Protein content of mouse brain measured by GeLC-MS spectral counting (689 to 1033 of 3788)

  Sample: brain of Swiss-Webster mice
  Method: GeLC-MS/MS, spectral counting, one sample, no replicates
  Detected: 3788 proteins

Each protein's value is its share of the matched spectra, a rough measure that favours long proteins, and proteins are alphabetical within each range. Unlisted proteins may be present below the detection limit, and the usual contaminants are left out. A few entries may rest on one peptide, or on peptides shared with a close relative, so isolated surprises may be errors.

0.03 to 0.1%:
gene_name	name
1300001I01Rik	hypothetical protein LOC74148
Acsl1	Long-chain-fatty-acid--CoA ligase 1
Adh5	Alcohol dehydrogenase class-3
Ak3	GTP:AMP phosphotransferase AK3, mitochondrial
Akap9	A-kinase anchor protein 9
Anp32a	Acidic leucine-rich nuclear phosphoprotein 32 family member A
App	Amyloid-beta precursor protein
Arhgef2	Rho guanine nucleotide exchange factor 2
Arl8a	ADP-ribosylation factor-like protein 8A
Arpc5	Actin-related protein 2/3 complex subunit 5
Bat1a	Spliceosome RNA helicase Bat1
Bcas1	Breast carcinoma-amplified sequence 1 homolog
Blmh	Bleomycin hydrolase
Brp44	Brain protein 44
Brsk2	Serine/threonine-protein kinase BRSK2
Cdc42	Cell division control protein 42 homolog
Cdk5	Cyclin-dependent kinase 5
Cndp2	Cytosolic non-specific dipeptidase
Cox4i1	Cytochrome c oxidase subunit 4 isoform 1, mitochondrial
Csnk2a1	Casein kinase II subunit alpha
Cspg5	Chondroitin sulfate proteoglycan 5
Cyb5r3	NADH-cytochrome b5 reductase 3
Dars	Aspartyl-tRNA synthetase, cytoplasmic
Dip2c	DIP2 disco-interacting protein 2 homolog C
Diras2	GTP-binding protein Di-Ras2
Dnajc13	DnaJ (Hsp40) homolog, subfamily C, member 13
Fkbp4	Peptidyl-prolyl cis-trans isomerase FKBP4
Gbas	Protein NipSnap homolog 2
Gda	Guanine deaminase
Gna11	Guanine nucleotide-binding protein subunit alpha-11
Gnpda1	Glucosamine-6-phosphate deaminase 1
Golga4	Golgin subfamily A member 4
Gria2	Glutamate receptor 2
Hdlbp	Vigilin
Iqgap1	Ras GTPase-activating-like protein IQGAP1
Krt19	Keratin, type I cytoskeletal 19
Lancl1	Glutathione S-transferase LANCL1
Lancl2	LanC-like protein 2
Lap3	Cytosol aminopeptidase
Lasp1	LIM and SH3 domain protein 1
LOC100044356	Protein KIAA1045
Map2k1	Dual specificity mitogen-activated protein kinase kinase 1
Mapk8ip3	C-Jun-amino-terminal kinase-interacting protein 3
Mthfd1l	Monofunctional C1-tetrahydrofolate synthase, mitochondrial
Ncl	Nucleolin
Ndufa4	Cytochrome c oxidase subunit NDUFA4
Nptn	Neuroplastin
Nrd1	Nardilysin
Nudt2	Bis(5'-nucleosyl)-tetraphosphatase [asymmetrical]
Odz2	Teneurin-2
Ola1	Obg-like ATPase 1
Oplah	5-oxoprolinase
Pde1b	Dual specificity calcium/calmodulin-dependent 3',5'-cyclic nucleotide phosphodiesterase 1B
Phgdh	D-3-phosphoglycerate dehydrogenase
Pip5k1c	Phosphatidylinositol 4-phosphate 5-kinase type-1 gamma
Plxnc1	Plexin-C1
Prdx3	Thioredoxin-dependent peroxide reductase, mitochondrial
Prepl	Prolyl endopeptidase-like
Psma2	Proteasome subunit alpha type-2
Psmb1	Proteasome subunit beta type-1
Psmb4	Proteasome subunit beta type-4
Psmd13	26S proteasome non-ATPase regulatory subunit 13
Psmd3	26S proteasome non-ATPase regulatory subunit 3
Ptges2	Prostaglandin E synthase 2
Ptpra	Receptor-type tyrosine-protein phosphatase alpha
Rabgap1	Rab GTPase-activating protein 1
Rac1	Ras-related C3 botulinum toxin substrate 1
Rogdi	Protein rogdi homolog
Rps3	Small ribosomal subunit protein uS3
Rufy3	Protein RUFY3
Scamp1	Secretory carrier-associated membrane protein 1
Scrn1	Secernin-1
Sept3	MKIAA4169 protein
Sez6l2	Seizure 6-like protein 2
Sncg	Gamma-synuclein
Sod1	Superoxide dismutase [Cu-Zn]
Sparcl1	SPARC-like protein 1
Srgap2	SLIT-ROBO Rho GTPase-activating protein 2
Srm	Spermidine synthase
Srr	Serine racemase
Syt2	Synaptotagmin-2
Tcp1	T-complex protein 1 subunit alpha
Tnpo2	Transportin-2
Tomm70a	Putative uncharacterized protein
Trim3	Tripartite motif-containing protein 3
Trrap	Transformation/transcription domain-associated protein
Uqcrc1	Cytochrome b-c1 complex subunit 1, mitochondrial
Vamp2	Vesicle-associated membrane protein 2
Wdr44	WD repeat-containing protein 44
Xpnpep1	Xaa-Pro aminopeptidase 1
Xpo7	Exportin-7
Zzef1	Zinc finger ZZ-type and EF-hand domain-containing protein 1

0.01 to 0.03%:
gene	description
1110014N23Rik	Protein fat-free homolog
2010300C02Rik	2010300C02Rik protein
2310057J16Rik	Uncharacterized protein KIAA1543
2410015M20Rik	Protein QIL1
2700060E02Rik	UPF0568 protein C14orf166 homolog
5430411K18Rik	UPF0493 protein KIAA1632
Abhd6	Monoacylglycerol lipase ABHD6
Acaa1a	3-ketoacyl-CoA thiolase A, peroxisomal
Acad9	Complex I assembly factor ACAD9, mitochondrial
Acadl	Long-chain specific acyl-CoA dehydrogenase, mitochondrial
Acsl3	Fatty acid CoA ligase Acsl3
Adam22	Disintegrin and metalloproteinase domain-containing protein 22
Adcy5	Adenylate cyclase type 5
Adcy9	Adenylate cyclase type 9
Add3	Gamma-adducin
Adk	Adenosine kinase
Adrbk1	Beta-adrenergic receptor kinase 1
Ahcy	Adenosylhomocysteinase
Ahsa1	Activator of 90 kDa heat shock protein ATPase homolog 1
Aifm1	Apoptosis-inducing factor 1, mitochondrial
Akr1a4	Alcohol dehydrogenase
Akr1b3	Aldose reductase
Alg2	Alpha-1,3/1,6-mannosyltransferase ALG2
Als2	Alsin
Appl1	DCC-interacting protein 13-alpha
Arl6ip5	PRA1 family protein 3
Arpc4	Actin-related protein 2/3 complex subunit 4
Astn1	Astrotactin-1
Atp6v0c-ps2	V-type proton ATPase 16 kDa proteolipid subunit
Atp6v1g2	V-type proton ATPase subunit G 2
Atp8a1	Phospholipid-transporting ATPase IA
AU040829	Rho GTPase-activating protein RICH2
AW555464	Protein KIAA0284
Bphl	Serine hydrolase BPHL
Cacybp	Calcyclin-binding protein
Cadm3	Cell adhesion molecule 3
Cadm4	Cell adhesion molecule 4
Camk2a	Calcium/calmodulin-dependent protein kinase type II subunit alpha
Camk4	Calcium/calmodulin-dependent protein kinase type IV
Camkk2	Calcium/calmodulin-dependent protein kinase kinase 2
Camsap1	Calmodulin-regulated spectrin-associated protein 1
Capns1	Calpain small subunit 1
Carkd	Carbohydrate kinase domain-containing protein
Cat	Catalase
Ccdc132	Coiled-coil domain-containing protein 132
Ccdc88a	Girdin
Cd81	CD81 antigen
Cdc42bpa	Serine/threonine-protein kinase MRCK alpha
Cep170	Centrosomal protein of 170 kDa
Cntn2	Contactin-2
Comt1	Catechol O-methyltransferase
Cops3	COP9 signalosome complex subunit 3
Cops5	COP9 signalosome complex subunit 5
Coro1c	Coronin-1C
Coro7	Coronin-7
COX2	Cytochrome c oxidase subunit 2
Cpd	Carboxypeptidase D
Crip2	Cysteine-rich protein 2
Csde1	Cold shock domain-containing protein E1
Csmd1	CUB and sushi domain-containing protein 1
Csrp1	Cysteine and glycine-rich protein 1
Ctsb	Cathepsin B
Cttn	Src substrate cortactin
Cul1	Cullin-1
Cul2	Cullin-2
Cul4b	Cullin-4B
Cul5	Cullin-5
Cyc1	Cytochrome c1, heme protein, mitochondrial
Dhrs1	Dehydrogenase/reductase SDR family member 1
Dlg3	Disks large homolog 3
Dlg4	Disks large homolog 4
Dnaja2	DnaJ homolog subfamily A member 2
Dpp10	Inactive dipeptidyl peptidase 10
Dusp3	Dual specificity protein phosphatase 3
Dynll1	Dynein light chain 1, cytoplasmic
Dynll2	Dynein light chain 2, cytoplasmic
Eef1b2	Elongation factor 1-beta
Eef1d	Elongation factor 1-delta
Efhd2	EF-hand domain-containing protein D2
Ehbp1	EH domain-binding protein 1
Eif4a2	Eukaryotic initiation factor 4A-II
Eif4h	Eukaryotic translation initiation factor 4H
Ephb2	Ephrin type-B receptor 2
Epm2aip1	EPM2A-interacting protein 1
Epn1	Epsin-1
Eps15	Epidermal growth factor receptor substrate 15
Etfdh	Electron transfer flavoprotein-ubiquinone oxidoreductase, mitochondrial
Exoc4	Exocyst complex component 4
Fabp3	Fatty acid-binding protein, heart
Fam62a	Extended synaptotagmin-1
Farp1	FERM, ARHGEF and pleckstrin domain-containing protein 1
Fat1	FAT tumor suppressor homolog 1
Fdps	Farnesyl pyrophosphate synthase
Fkbp2	Peptidyl-prolyl cis-trans isomerase FKBP2
Gabbr1	Gamma-aminobutyric acid type B receptor subunit 1
Gad1	Glutamate decarboxylase 1
Gad2	Glutamate decarboxylase 2
Gak	Cyclin-G-associated kinase
Gbf1	Golgi-specific brefeldin A-resistance guanine nucleotide exchange factor 1
Gcc2	GRIP and coiled-coil domain-containing protein 2
Glrx3	Glutaredoxin-3
Gm10333	Nuclear transport factor 2
Gna13	Guanine nucleotide-binding protein subunit alpha-13
Gnal1	Guanine nucleotide-binding protein-like 1
Gnb2l1	Guanine nucleotide-binding protein subunit beta-2-like 1
Gng3	Guanine nucleotide-binding protein G(I)/G(S)/G(O) subunit gamma-3
Golga3	Golgin subfamily A member 3
Gpd1l	Glycerol-3-phosphate dehydrogenase 1-like protein
Gpx4	Phospholipid hydroperoxide glutathione peroxidase GPX4
Grb2	Growth factor receptor-bound protein 2
Gripap1	GRIP1-associated protein 1
Gsr	Glutathione reductase, mitochondrial
Gsta4	Glutathione S-transferase A4
Gstm2	Glutathione S-transferase Mu 2
Gstp2	Glutathione S-transferase P 2
Gucy1b3	Guanylate cyclase soluble subunit beta-1
Guk1	Guanylate kinase
Hadhb	Trifunctional enzyme subunit beta, mitochondrial
Hagh	Hydroxyacylglutathione hydrolase, mitochondrial
Hebp1	Heme-binding protein 1
Hmox2	Heme oxygenase 2
Hspa2	Heat shock-related 70 kDa protein 2
Idi1	Isopentenyl-diphosphate Delta-isomerase 1
Igf2r	Cation-independent mannose-6-phosphate receptor
Immt	MICOS complex subunit Mic60
Impact	Protein IMPACT
Ipo9	Importin-9
Itpa	Inosine triphosphate pyrophosphatase
Ivd	Isovaleryl-CoA dehydrogenase, mitochondrial
Kars	lysyl-tRNA synthetase isoform 1
Kif2a	Kinesin-like protein KIF2A
Klc1	Kinesin light chain 1
Klc2	Kinesin light chain 2
Llgl1	Lethal(2) giant larvae protein homolog 1
LOC100040592	Hydroxymethylglutaryl-CoA synthase, cytoplasmic
LOC100046995	Bifunctional purine biosynthesis protein PURH
Lphn3	Latrophilin-3
mCG_122533	40S ribosomal protein SA
Mdn1	Midasin homolog
Me1	NADP-dependent malic enzyme
Mgea5	Bifunctional protein NCOAT
Mobkl3	Mps one binder kinase activator-like 3
Mon2	Protein MON2 homolog
Mpp2	MAGUK p55 subfamily member 2
Myo6	Unconventional myosin-VI
Nae1	NEDD8-activating enzyme E1 regulatory subunit
Nap1l4	Nucleosome assembly protein 1-like 4
Ncald	Neurocalcin-delta
Ndrg4	Protein NDRG4
Ndufa10	NADH dehydrogenase [ubiquinone] 1 alpha subcomplex subunit 10, mitochondrial
Nedd4	E3 ubiquitin-protein ligase NEDD4
Ngef	Ephexin-1
Nisch	Nischarin
Nit2	Omega-amidase NIT2
Nlgn3	Neuroligin-3
Nrxn2	Putative uncharacterized protein
Nt5dc3	5'-nucleotidase domain-containing protein 3
Oat	Ornithine aminotransferase, mitochondrial
Osbp	Oxysterol-binding protein 1
Pde10a	cAMP and cAMP-inhibited cGMP 3',5'-cyclic phosphodiesterase 10A
Pea15a	Astrocytic phosphoprotein PEA-15
Pgd	6-phosphogluconate dehydrogenase, decarboxylating
Pgls	6-phosphogluconolactonase
Pgm1	Phosphoglucomutase-1
Pgp	Glycerol-3-phosphate phosphatase
Pgrmc1	Membrane-associated progesterone receptor component 1
Phyhip	Phytanoyl-CoA hydroxylase-interacting protein
Pik3r4	Phosphoinositide 3-kinase regulatory subunit 4
Pitpnm2	Membrane-associated phosphatidylinositol transfer protein 2
Pitrm1	Presequence protease, mitochondrial
Plaa	Phospholipase A-2-activating protein
Plcg1	1-phosphatidylinositol 4,5-bisphosphate phosphodiesterase gamma-1
Plcl2	Inactive phospholipase C-like protein 2
Ppa2	Inorganic pyrophosphatase 2, mitochondrial
Ppid	Peptidyl-prolyl cis-trans isomerase D
Ppm1a	Protein phosphatase 1A
Ppp2r1b	Serine/threonine-protein phosphatase 2A 65 kDa regulatory subunit A beta isoform
Ppp2r4	Serine/threonine-protein phosphatase 2A regulatory subunit B'
Prkar2a	cAMP-dependent protein kinase type II-alpha regulatory subunit
Prmt1	Protein arginine N-methyltransferase 1
Prpsap2	Phosphoribosyl pyrophosphate synthase-associated protein 2
Prrt3	Proline-rich transmembrane protein 3
Psap	Prosaposin
Psma3	Proteasome subunit alpha type-3
Psma7	Proteasome subunit alpha type-7
Psmc2	26S proteasome regulatory subunit 7
Psmc3	26S proteasome regulatory subunit 6A
Psmc5	26S proteasome regulatory subunit 8
Psmc6	26S proteasome regulatory subunit 10B
Psmd11	26S proteasome non-ATPase regulatory subunit 11
Ptplad1	Protein tyrosine phosphatase-like protein PTPLAD1
Ptpn11	Tyrosine-protein phosphatase non-receptor type 11
Ptprd	Receptor-type tyrosine-protein phosphatase delta
Purb	Transcriptional regulator protein Pur-beta
Qars	Putative uncharacterized protein
Rab5a	Ras-related protein Rab-5A
Rabep1	Rab GTPase-binding effector protein 1
Rap1a	Ras-related protein Rap-1A
Raph1	similar to RAPH1 protein
Rars	Arginyl-tRNA synthetase, cytoplasmic
Rasgrf2	Ras-specific guanine nucleotide-releasing factor 2
Rpn1	Dolichyl-diphosphooligosaccharide--protein glycosyltransferase subunit 1
Rpn2	Dolichyl-diphosphooligosaccharide--protein glycosyltransferase subunit 2
Saps3	Serine/threonine-protein phosphatase 6 regulatory subunit 3
Sars	Seryl-aminoacyl-tRNA synthetase, isoform CRA_b
Scamp5	Secretory carrier-associated membrane protein 5
Sec22b	Vesicle-trafficking protein SEC22b
Sec24b	Sec24 related gene family, member B
Sept11	Septin-11
Sept4	Septin-4
Sept9	Septin-9
Serpina3k	Serine protease inhibitor A3K
Sgsm1	Small G protein signaling modulator 1
Slc16a1	Monocarboxylate transporter 1
Slc25a11	Mitochondrial 2-oxoglutarate/malate carrier protein
Slc2a3	Solute carrier family 2, facilitated glucose transporter member 3
Slc6a11	Sodium- and chloride-dependent GABA transporter 3
Smarcc2	SWI/SNF complex subunit SMARCC2
Snrnp200	U5 small nuclear ribonucleoprotein 200 kDa helicase
Snx2	Sorting nexin-2
Strn	Striatin
Stxbp5	Syntaxin-binding protein 5
Sugt1	Protein SGT1 homolog
Tagln2	Transgelin-2
Tbca	Tubulin-specific chaperone A
Tfrc	Transferrin receptor protein 1
Thy1	Thy-1 membrane glycoprotein
Tollip	Toll-interacting protein
Tpd52	Tumor protein D52
Tpd52l2	Tumor protein D54
Tst	Thiosulfate sulfurtransferase
Ttc7b	Tetratricopeptide repeat protein 7B
Ttll12	Tubulin--tyrosine ligase-like protein 12
Twf2	Twinfilin-2
Txn1	Thioredoxin
Uba2	SUMO-activating enzyme subunit 2
Ube2n	Ubiquitin-conjugating enzyme E2 N
Ube3a	Ubiquitin-protein ligase E3A
Ugp2	UTP--glucose-1-phosphate uridylyltransferase
Upf1	Regulator of nonsense transcripts 1
Uqcrfs1	Cytochrome b-c1 complex subunit Rieske, mitochondrial
Usp15	Ubiquitin carboxyl-terminal hydrolase 15
Vcan	Versican core protein
Vdac2	Non-selective voltage-gated ion channel VDAC2
Vps26b	Vacuolar protein sorting-associated protein 26B
Vps29	Vacuolar protein sorting-associated protein 29
Vps53	Vacuolar protein sorting-associated protein 53 homolog
Vwa5a	von Willebrand factor A domain-containing protein 5A
Wars	Tryptophanyl-tRNA synthetase, cytoplasmic
Wdr47	WD repeat-containing protein 47
Wnk1	Serine/threonine-protein kinase WNK1
Yars	Tyrosyl-tRNA synthetase
Ykt6	Synaptobrevin homolog YKT6